## Protein composition of subcutaneous white adipose tissue from NSG mice [1-277 of 6095]

Subcutaneous white fat was collected from immunodeficient NSG mice, which lack T, B and NK cells. The mice had received vehicle, wild-type L-asparaginase or the Q59L variant and were sampled over eight days, and all of these conditions are pooled here. L-asparaginase is a leukaemia drug that breaks down asparagine in the blood, and the wild-type enzyme also breaks down glutamine, an activity the Q59L variant is engineered to reduce.

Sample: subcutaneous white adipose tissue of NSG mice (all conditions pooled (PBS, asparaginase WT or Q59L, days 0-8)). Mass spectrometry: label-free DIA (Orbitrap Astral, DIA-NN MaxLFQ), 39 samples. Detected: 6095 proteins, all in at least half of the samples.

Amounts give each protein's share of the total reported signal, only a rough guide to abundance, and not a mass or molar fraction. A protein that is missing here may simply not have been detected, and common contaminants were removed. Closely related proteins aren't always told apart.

gene_name	accession	name	share (ppm)
Fabp4	P04117	Fatty acid-binding protein, adipocyte	40000
Ca3	P16015	Carbonic anhydrase 3	29000
Hbb-bs	A8DUK4	Beta-globin	29000
Hba	P01942	Hemoglobin subunit alpha	25000
Alb	P07724	Albumin	15000
Col1a2	Q01149	Collagen alpha-2(I) chain	12000
Serpina1b	P22599	Alpha-1-antitrypsin 1-2	10000
Actb/Actg1	P60710	Actin, cytoplasmic 1	9600
Vim	P20152	Vimentin	9300
Col1a1	P11087	Collagen alpha-1(I) chain	8200
Lum	P51885	Lumican	7300
Serpina3k	P07759	Serine protease inhibitor A3K	6300
Ces1d	Q8VCT4	Carboxylesterase 1D	6000
Dbi	P31786	Acyl-CoA-binding protein	5800
Atp5f1b	P56480	ATP synthase F(1) complex catalytic subunit beta, mitochondrial	4900
H4c1	P62806	Histone H4	4800
Calm1/Calm2/Calm3	P0DP26	Calmodulin-1	4600
Aldoa	P05064	Fructose-bisphosphate aldolase A	4300
Hpx	Q91X72	Hemopexin	4200
Plin1	Q8CGN5	Perilipin-1	4100
Ppia	P17742	Peptidyl-prolyl cis-trans isomerase A	4000
Ldha	P06151	L-lactate dehydrogenase A chain	4000
Cd36	Q08857	Platelet glycoprotein 4	3900
Eef1a1	P10126	Elongation factor 1-alpha 1	3900
Dcn	P28654	Decorin	3900
Acsl1	P41216	Long-chain-fatty-acid--CoA ligase 1	3900
Hspa5	P20029	Endoplasmic reticulum chaperone BiP	3700
Cav1	P49817	Caveolin-1	3700
Ogn	Q62000	Mimecan	3700
Apoa1	Q00623	Apolipoprotein A-I	3700
Fasn	P19096	Fatty acid synthase	3700
Gpd1	P13707	Glycerol-3-phosphate dehydrogenase [NAD(+)], cytoplasmic	3500
Anxa5	P48036	Annexin A5	3400
Aoc3	O70423	Amine oxidase [copper-containing] 3	3400
Ywhag	P61982	14-3-3 protein gamma	3300
Cyb5a	P56395	Cytochrome b5	3200
Mdh2	P08249	Malate dehydrogenase, mitochondrial	3200
H1-4	P43274	Histone H1.4	3200
Serpina1a/Serpina1c	P07758	Alpha-1-antitrypsin 1-1	3200
Gapdh	P16858	Glyceraldehyde-3-phosphate dehydrogenase	3200
Mdh1	P14152	Malate dehydrogenase, cytoplasmic	3100
Prdx1	P35700	Peroxiredoxin-1	3100
Atp5f1a	Q03265	ATP synthase F(1) complex subunit alpha, mitochondrial	3000
Aldh2	P47738	Aldehyde dehydrogenase, mitochondrial	3000
Etfa	Q99LC5	Electron transfer flavoprotein subunit alpha, mitochondrial	2900
Anxa6	P14824	Annexin A6	2900
Eno1	P17182	Alpha-enolase	2800
Ywhab	Q9CQV8	14-3-3 protein beta/alpha	2800
Cavin2	Q63918	Caveolae-associated protein 2	2800
Anxa2	P07356	Annexin A2	2700
Ehd2	Q8BH64	EH domain-containing protein 2	2600
Pdia3	P27773	Protein disulfide-isomerase A3	2500
Cat	P24270	Catalase	2400
Cavin1	O54724	Caveolae-associated protein 1	2400
Cox5b	P19536	Cytochrome c oxidase subunit 5B, mitochondrial	2400
Slc25a5	P51881	ADP/ATP translocase 2	2400
Actg2	P63268	Actin, gamma-enteric smooth muscle	2300
Acadm	P45952	Medium-chain specific acyl-CoA dehydrogenase, mitochondrial	2300
Plin4	O88492	Perilipin-4	2300
Hspa8	P63017	Heat shock cognate 71 kDa protein	2300
Mpz	P27573	Myelin protein P0	2300
S100a10	P08207	Protein S100-A10	2200
Scp2	P32020	Sterol carrier protein 2	2200
Sncg	Q9Z0F7	Gamma-synuclein	2200
Prelp	Q9JK53	Prolargin	2200
Ahnak	E9Q616	AHNAK nucleoprotein	2200
Hsp90ab1	P11499	Heat shock protein HSP 90-beta	2100
Etfb	Q9DCW4	Electron transfer flavoprotein subunit beta	2100
Fabp5	Q05816	Fatty acid-binding protein 5	2100
Hspe1	Q64433	10 kDa heat shock protein, mitochondrial	2100
C4b	P01029	Complement C4-B	2000
Prdx5	P99029	Peroxiredoxin-5, mitochondrial	2000
Pc	Q05920	Pyruvate carboxylase, mitochondrial	2000
Ttr	P07309	Transthyretin	2000
Tubb4b	P68372	Tubulin beta-4B chain	2000
Gstz1	Q9WVL0	Maleylacetoacetate isomerase	1900
Pzp	Q61838	Pregnancy zone protein	1900
Acta1	P68134	Actin, alpha skeletal muscle	1900
Kng1	O08677	Kininogen-1	1900
Tuba1a	P68369	Tubulin alpha-1A chain	1900
Me1	P06801	NADP-dependent malic enzyme	1900
Fbn1	Q61554	Fibrillin-1	1900
Tuba4a	P68368	Tubulin alpha-4A chain	1800
Tpi1	P17751	Triosephosphate isomerase	1800
Gstm1	P10649	Glutathione S-transferase Mu 1	1800
Prdx2	Q61171	Peroxiredoxin-2	1800
Aspn	Q99MQ4	Asporin	1700
Prdx4	O08807	Peroxiredoxin-4	1700
Txn	P10639	Thioredoxin	1700
Gpx3	P46412	Glutathione peroxidase 3	1700
Ywhae	P62259	14-3-3 protein epsilon	1600
Tkt	P40142	Transketolase	1600
Gnb1	P62874	Guanine nucleotide-binding protein G(I)/G(S)/G(T) subunit beta-1	1600
Cs	Q9CZU6	Citrate synthase, mitochondrial	1600
Idh1	O88844	Isocitrate dehydrogenase [NADP] cytoplasmic	1600
Hadh	Q61425	Hydroxyacyl-coenzyme A dehydrogenase, mitochondrial	1600
Myl6	Q60605	Myosin light polypeptide 6	1600
Pkm	P52480	Pyruvate kinase PKM	1600
Aldh6a1	Q9EQ20	Methylmalonate-semialdehyde/malonate-semialdehyde dehydrogenase [acylating], mitochondrial	1600
Mtco2	P00405	Cytochrome c oxidase subunit 2	1600
B2m	P01887	Beta-2-microglobulin	1600
Pgk1	P09411	Phosphoglycerate kinase 1	1600
Ca2	P00920	Carbonic anhydrase 2	1500
Ywhaz	P63101	14-3-3 protein zeta/delta	1500
Hnrnpa2b1	O88569	Heterogeneous nuclear ribonucleoproteins A2/B1	1500
P4hb	P09103	Protein disulfide-isomerase	1400
Glul	P15105	Glutamine synthetase	1400
Apoa4	P06728	Apolipoprotein A-IV	1400
H2bc18	Q64525	Histone H2B type 2-B	1400
Gsn	P13020	Gelsolin	1400
C3	P01027	Complement C3	1400
Calr	P14211	Calreticulin	1400
Msn	P26041	Moesin	1400
Mgll	O35678	Monoglyceride lipase	1300
Mug1	P28665	Murinoglobulin-1	1300
Nme1	P15532	Nucleoside diphosphate kinase A	1300
Rplp2	P99027	Large ribosomal subunit protein P2	1300
Cox4i1	P19783	Cytochrome c oxidase subunit 4 isoform 1, mitochondrial	1300
Ctsb	P10605	Cathepsin B	1300
Aco2	Q99KI0	Aconitate hydratase, mitochondrial	1300
St13	Q99L47	Hsc70-interacting protein	1300
Ivd	Q9JHI5	Isovaleryl-CoA dehydrogenase, mitochondrial	1300
Lipe	P54310	Hormone-sensitive lipase	1300
Acat1	Q8QZT1	Acetyl-CoA acetyltransferase, mitochondrial	1300
Pgd	Q9DCD0	6-phosphogluconate dehydrogenase, decarboxylating	1200
Prdx6	O08709	Peroxiredoxin-6	1200
Vcp	Q01853	Transitional endoplasmic reticulum ATPase	1200
Sod1	P08228	Superoxide dismutase [Cu-Zn]	1200
Ces1c	P23953	Carboxylesterase 1C	1200
Pfn1	P62962	Profilin-1	1200
Ctsd	P18242	Cathepsin D	1200
F13a1	Q8BH61	Coagulation factor XIII A chain	1200
Hspa9	P38647	Stress-70 protein, mitochondrial	1200
Rps27a	P62983	Ubiquitin-ribosomal protein eS31 fusion protein	1200
Rab1a	P62821	Ras-related protein Rab-1A	1200
Col5a3	Q9JLI2	Collagen type V alpha 3 chain	1200
Slc39a11	Q8BWY7	Zinc transporter ZIP11	1200
Bgn	P28653	Biglycan	1100
Lcp1	Q61233	Plastin-2	1100
Taldo1	Q93092	Transaldolase	1100
Arf5	P84084	ADP-ribosylation factor 5	1100
Gpi	P06745	Glucose-6-phosphate isomerase	1100
Slc25a1	Q8JZU2	Tricarboxylate transport protein, mitochondrial	1100
Cpt2	P52825	Carnitine O-palmitoyltransferase 2, mitochondrial	1100
Idh3a	Q9D6R2	Isocitrate dehydrogenase [NAD] subunit alpha, mitochondrial	1100
Asb6	Q91ZU1	Ankyrin repeat and SOCS box protein 6	1100
Hsd17b4	P51660	Peroxisomal multifunctional enzyme type 2	1100
Slc25a4	P48962	ADP/ATP translocase 1	1100
Hspd1	P63038	60 kDa heat shock protein, mitochondrial	1100
Pdhb	Q9D051	Pyruvate dehydrogenase E1 component subunit beta, mitochondrial	1100
Uqcrc1	Q9CZ13	Cytochrome b-c1 complex subunit 1, mitochondrial	1100
Ndufa4	Q62425	Cytochrome c oxidase subunit NDUFA4	1100
Ces1f	Q91WU0	Carboxylesterase 1F	1100
Tagln	P37804	Transgelin	1100
Echs1	Q8BH95	Enoyl-CoA hydratase, mitochondrial	1100
Nid1	P10493	Nidogen-1	1000
Orm1	Q60590	Alpha-1-acid glycoprotein 1	1000
Tpm1	P58771	Tropomyosin alpha-1 chain	1000
Hadhb	Q99JY0	Trifunctional enzyme subunit beta, mitochondrial	1000
Lmna	P48678	Prelamin-A/C	1000
Pebp1	P70296	Phosphatidylethanolamine-binding protein 1	1000
Fkbp1a	P26883	Peptidyl-prolyl cis-trans isomerase FKBP1A	1000
Decr1	Q9CQ62	2,4-dienoyl-CoA reductase [(3E)-enoyl-CoA-producing], mitochondrial	1000
Ephx2	P34914	Bifunctional epoxide hydrolase 2	1000
Ddt	O35215	D-dopachrome decarboxylase	1000
Atp5mf	P56135	ATP synthase F(0) complex subunit f, mitochondrial	1000
Acads	Q07417	Short-chain specific acyl-CoA dehydrogenase, mitochondrial	1000
Lman2	Q9DBH5	Vesicular integral-membrane protein VIP36	990
Ak2	Q9WTP6	Adenylate kinase 2, mitochondrial	990
Tpt1	P63028	Translationally-controlled tumor protein	980
Rps3	P62908	Small ribosomal subunit protein uS3	960
Cndp2	Q9D1A2	Cytosolic non-specific dipeptidase	960
Cfl2	P45591	Cofilin-2	950
Dld	O08749	Dihydrolipoyl dehydrogenase, mitochondrial	940
Col6a3	E9PWQ3	Collagen alpha-3(VI) chain	930
Eif4a1	P60843	Eukaryotic initiation factor 4A-I	930
Sptan1	P16546	Spectrin alpha chain, non-erythrocytic 1	930
H1-2	P15864	Histone H1.2	930
Rack1	P68040	Small ribosomal subunit protein RACK1	920
Hnrnpk	P61979	Heterogeneous nuclear ribonucleoprotein K	910
Cox7a2	P48771	Cytochrome c oxidase subunit 7A2, mitochondrial	910
Anxa3	O35639	Annexin A3	910
Acadl	P51174	Long-chain specific acyl-CoA dehydrogenase, mitochondrial	910
Ptms	Q9D0J8	Parathymosin	910
Cfl1	P18760	Cofilin-1	900
Gc	P21614	Vitamin D-binding protein	900
Col15a1	O35206	Collagen alpha-1(XV) chain	880
Ppa1	Q9D819	Inorganic pyrophosphatase	870
Hadha	Q8BMS1	Trifunctional enzyme subunit alpha, mitochondrial	860
Cyb5r3	Q9DCN2	NADH-cytochrome b5 reductase 3	860
Col6a2	Q02788	Collagen alpha-2(VI) chain	860
Myl9	Q9CQ19	Myosin regulatory light polypeptide 9	860
Atp5f1c	Q91VR2	ATP synthase F(1) complex subunit gamma, mitochondrial	850
Hibadh	Q99L13	3-hydroxyisobutyrate dehydrogenase, mitochondrial	840
Arhgdia	Q99PT1	Rho GDP-dissociation inhibitor 1	840
Ldhb	P16125	L-lactate dehydrogenase B chain	840
Hnrnpa3	Q8BG05	Heterogeneous nuclear ribonucleoprotein A3	840
Ahsg	P29699	Alpha-2-HS-glycoprotein	830
Selenbp1	P17563	Methanethiol oxidase	830
Hsp90b1	P08113	Endoplasmin	830
Echdc1	Q9D9V3	Ethylmalonyl-CoA decarboxylase	820
Pdha1	P35486	Pyruvate dehydrogenase E1 component subunit alpha, somatic form, mitochondrial	820
Psma7	Q9Z2U0	Proteasome subunit alpha type-7	820
Gpx1	P11352	Glutathione peroxidase 1	810
Pgm1	Q9D0F9	Phosphoglucomutase-1	810
Actn4	P57780	Alpha-actinin-4	810
Vcl	Q64727	Vinculin	810
Cyp2e1	Q05421	Cytochrome P450 2E1	800
Glud1	P26443	Glutamate dehydrogenase 1, mitochondrial	800
Anxa1	P10107	Annexin A1	800
Prxl2a	Q9CYH2	Peroxiredoxin-like 2A	800
Fgb	Q8K0E8	Fibrinogen beta chain	790
Pck1	Q9Z2V4	Phosphoenolpyruvate carboxykinase, cytosolic [GTP]	790
Hspg2	Q05793	Basement membrane-specific heparan sulfate proteoglycan core protein	780
Pgam1	Q9DBJ1	Phosphoglycerate mutase 1	780
Aldh1a7	O35945	Aldehyde dehydrogenase, cytosolic 1	770
Serpinh1	P19324	Serpin H1	760
Atp5po	Q9DB20	ATP synthase peripheral stalk subunit OSCP, mitochondrial	760
G6pdx	Q00612	Glucose-6-phosphate 1-dehydrogenase X	750
Crat	P47934	Carnitine O-acetyltransferase	750
Kdm2b	Q6P1G2	Lysine-specific demethylase 2B	750
Eef2	P58252	Elongation factor 2	750
Marcks	P26645	Myristoylated alanine-rich C-kinase substrate	750
Rps12	P63323	Small ribosomal subunit protein eS12	740
Sptbn1	Q62261	Spectrin beta chain, non-erythrocytic 1	740
Ppib	P24369	Peptidyl-prolyl cis-trans isomerase B	740
Myo1c	Q9WTI7	Unconventional myosin-Ic	730
Atox1	O08997	Copper transport protein ATOX1	730
Aldh1l1	Q8R0Y6	Cytosolic 10-formyltetrahydrofolate dehydrogenase	730
Hmgb1	P63158	High mobility group protein B1	730
Ahnak2	A0A7N9VR94	AHNAK nucleoprotein 2	730
Slc25a3	Q8VEM8	Solute carrier family 25 member 3	730
Dpysl2	O08553	Dihydropyrimidinase-related protein 2	720
Pdia4	P08003	Protein disulfide-isomerase A4	720
Fah	P35505	Fumarylacetoacetase	720
Tagln2	Q9WVA4	Transgelin-2	710
Oxct1	Q9D0K2	Succinyl-CoA:3-ketoacid coenzyme A transferase 1, mitochondrial	710
Ehd1	Q9WVK4	EH domain-containing protein 1	710
Tmsb4x	P20065	Thymosin beta-4	710
Ran	P62827	GTP-binding nuclear protein Ran	700
Acox1	Q9R0H0	Peroxisomal acyl-coenzyme A oxidase 1	700
Sri	Q6P069	Sorcin	700
Cp	Q61147	Ceruloplasmin	690
Rab35	Q6PHN9	Ras-related protein Rab-35	690
Rps28	P62858	Small ribosomal subunit protein eS28	690
Acaa1a	Q921H8	3-ketoacyl-CoA thiolase A, peroxisomal	690
Bcat2	O35855	Branched-chain-amino-acid aminotransferase, mitochondrial	690
Mgst1	Q91VS7	Microsomal glutathione S-transferase 1	690
Ckm	P07310	Creatine kinase M-type	680
Apmap	Q9D7N9	Adipocyte plasma membrane-associated protein	680
Ndufs3	Q9DCT2	NADH dehydrogenase [ubiquinone] iron-sulfur protein 3, mitochondrial	680
Slc27a1	Q60714	Long-chain fatty acid transport protein 1	680
Rab11b	P46638	Ras-related protein Rab-11B	680
Fgg	Q8VCM7	Fibrinogen gamma chain	680
Ica1	P97411	Islet cell autoantigen 1	670
Adipoq	Q60994	Adiponectin	670
Uqcrc2	Q9DB77	Cytochrome b-c1 complex subunit 2, mitochondrial	670
Sdha	Q8K2B3	Succinate dehydrogenase [ubiquinone] flavoprotein subunit, mitochondrial	660
Hibch	Q8QZS1	3-hydroxyisobutyryl-CoA hydrolase, mitochondrial	660
Cox7c	P17665	Cytochrome c oxidase subunit 7C, mitochondrial	660
H2-L	P01897	H-2 class I histocompatibility antigen, L-D alpha chain	660
Nefl	P08551	Neurofilament light polypeptide	660
Serpinb6	Q60854	Serpin B6	660
Fetub	Q9QXC1	Fetuin-B	650
Tst	P52196	Thiosulfate sulfurtransferase	650
Myl1	P05977	Myosin light chain 1/3, skeletal muscle isoform	650
H1-0	P10922	Histone H1.0	650
Hspb1	P14602	Heat shock protein beta-1	640
Pgls	Q9CQ60	6-phosphogluconolactonase	640
Rpl27a	P14115	Large ribosomal subunit protein uL15	640
Atp5f1d	Q9D3D9	ATP synthase F(1) complex subunit delta, mitochondrial	630
H2az1/H2az2	P0C0S6	Histone H2A.Z	630
Tpm2	P58774	Tropomyosin beta chain	630
Fh	P97807	Fumarate hydratase, mitochondrial	630
Sdhb	Q9CQA3	Succinate dehydrogenase [ubiquinone] iron-sulfur subunit, mitochondrial	630
Dpt	Q9QZZ6	Dermatopontin	620
Fga	E9PV24	Fibrinogen alpha chain	620

The adipocyte fatty acid-binding protein FABP4 leads the list, and lipid-handling proteins such as perilipin-1, CD36, ACSL1, fatty acid synthase and GPD1 rank highly. Collagen I, lumican, decorin and mimecan reflect the stromal matrix. Haemoglobin and albumin near the top come from blood in this well-vascularised tissue.